**Arabidopsis thaliana GC2, Golgin candidate 2**

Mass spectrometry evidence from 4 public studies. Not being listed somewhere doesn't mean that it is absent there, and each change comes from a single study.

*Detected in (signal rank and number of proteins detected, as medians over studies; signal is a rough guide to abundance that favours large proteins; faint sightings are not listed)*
whole plant	no. 2400 of 10000 (1 study)
seed	no. 5200 of 7800 (1 study)

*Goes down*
imbibed (48 h) vs after-ripened seeds, monosomal fraction, in seeds of Arabidopsis thaliana accession Col-0: 3.5-fold (n=3)
ctu2 mutant vs wild type, in shoots of 15-day-old Arabidopsis thaliana seedlings: 1.5-fold (n=6)